Title: Protein FAM53B (FAM53B), Homo sapiens

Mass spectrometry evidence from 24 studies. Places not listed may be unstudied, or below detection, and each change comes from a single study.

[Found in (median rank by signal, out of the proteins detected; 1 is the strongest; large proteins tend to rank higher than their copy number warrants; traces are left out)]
Ramos cells [rank 4200 of 6800 (1 study)]
Jurkat cells [rank 4800 of 7300 (2 studies, 4700 to 4800)]
RC-K8 cells [rank 5200 of 7800 (1 study)]
OCI-Ly1 cells [rank 5500 of 7900 (1 study)]

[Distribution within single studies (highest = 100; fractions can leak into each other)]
haematopoietic and lymphoid cancer cell lines 100, autonomic ganglia cancer cell lines 33, endometrium cancer cell lines 29, soft tissue cancer cell lines 23, down to pleura cancer cell lines 17
DND-41 cells 100, ALL-SIL cells 86, ALL-PO cells 82, COG-LL-402h cells 77, down to BE-13 cells 23

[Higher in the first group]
gefitinib (48 h) vs untreated, both with control siRNA [human A431 epidermoid carcinoma cells]: 1.8× (n=3)
SW620 vs SW480 cells [human SW620 colorectal adenocarcinoma cells vs human SW480 colorectal adenocarcinoma cells]: 1.3× (n=3)

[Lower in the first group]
EBV infection (2 days) vs uninfected [primary B cells isolated from human peripheral blood and cultured]: 1.9× (n=3)
EBV infection (4 days) vs uninfected [primary B cells isolated from human peripheral blood and cultured]: 2.5× (n=3)
EBV infection (7 days) vs uninfected [primary B cells isolated from human peripheral blood and cultured]: 3.1× (n=3)
EBV infection (14 days) vs uninfected [primary B cells isolated from human peripheral blood and cultured]: 4.3× (n=3)
EBV infection (28 days) vs uninfected [primary B cells isolated from human peripheral blood and cultured]: 5.1× (n=3)
MLN4924 vs DMSO in complete medium [human HEK293T cells]: 1.7× (n=4)
MG132 vs DMSO in cysteine-free medium [human HEK293T cells]: 1.7× (n=4)
E14 (1 µM, 18 h) vs DMSO [human MM.1S multiple myeloma cells]: 2.1× (n=4)
vvDD-IL2 vaccinia virus infection vs mock [human PANC-1 pancreatic carcinoma cells]: 1.3× (n=4)
ZNF217 knockout vs wild type [human RC-K8 lymphoma cell clones]: 1.5× (n=4)
10 µM TBBPA vs DMSO (8 days) [in vitro differentiated human SGBS adipocytes]: quantified only in DMSO 8 days (n=4)
acidic pH 6.4 vs pH 7.4, both in hypoxia [human SW1222 colorectal cancer cells]: 1.7× (n=3)

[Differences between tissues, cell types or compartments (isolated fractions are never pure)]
membrane/organelle fraction vs cytosol, resting cells [Homo sapiens CD4+ T cells]: 2.6× lower (n=3)

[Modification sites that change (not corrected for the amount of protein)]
S118 phosphorylation (Q14153): 10% serum (10 min) vs untreated [human HaCaT cells]: 1.7× higher (n=4)
S118 phosphorylation (Q14153): cisplatin for 24 h vs untreated, V5-CT45 cells [human OVCAR5 ovarian cancer cells]: 2.1× lower (n=4)
S118 phosphorylation (Q14153): 2 µM rosiglitazone vs solvent control [differentiated human SGBS adipocytes at day 12]: 11× higher (n=4)
S118 phosphorylation (Q14153): differentiated adipocytes (solvent) vs preadipocytes [differentiated human SGBS adipocytes at day 12 vs human SGBS preadipocytes]: quantified only in solvent (n=4)
S148 phosphorylation (Q14153): brigatinib (2.5 µM, 24 h) vs untreated [human OVCAR-8 ovarian cancer cells]: 1.6× lower (n=3)
S167 phosphorylation (Q14153): activation for 18 h vs unstimulated [human Jurkat T cells]: 1.6× lower (n=3)
S167 phosphorylation (Q14153): 1 day vs 0 min of differentiation [human pluripotent stem cells differentiating into cerebral organoids]: 1.4× higher (n=4)
S167 phosphorylation (Q14153): 4 days vs 0 min of differentiation [human pluripotent stem cells differentiating into cerebral organoids]: 1.7× higher (n=4)
S167 phosphorylation (Q14153): 8 days vs 0 min of differentiation [human pluripotent stem cells differentiating into cerebral organoids]: 1.7× higher (n=4)
S167 phosphorylation (Q14153): 10 µM ALGERNON (72 h) vs untreated [human U251 glioblastoma cells]: 1.9× lower (n=4)
S169 phosphorylation (Q14153): 30 min anti-IgM stimulation vs unstimulated, both with DMSO solvent [human BL-2 Burkitt lymphoma cells]: 1.6× higher (n=2)
S179 phosphorylation (Q14153): cisplatin for 24 h vs untreated, V5-CT45 cells [human OVCAR5 ovarian cancer cells]: 2.3× lower (n=4)
S266 and/or S268 phosphorylation (Q14153): 2 µM rosiglitazone vs solvent control [differentiated human SGBS adipocytes at day 12]: 4.2× higher (n=4)
S266 and/or S268 phosphorylation (Q14153): differentiated adipocytes (solvent) vs preadipocytes [differentiated human SGBS adipocytes at day 12 vs human SGBS preadipocytes]: quantified only in solvent (n=4)
S268 phosphorylation (Q14153): activation for 18 h vs unstimulated [human Jurkat T cells]: 2.4× lower (n=3)
Y241 phosphorylation (Q14153): additional 10% serum (10 min) vs untreated [human SU-DHL-4 cells]: 2× higher (n=4)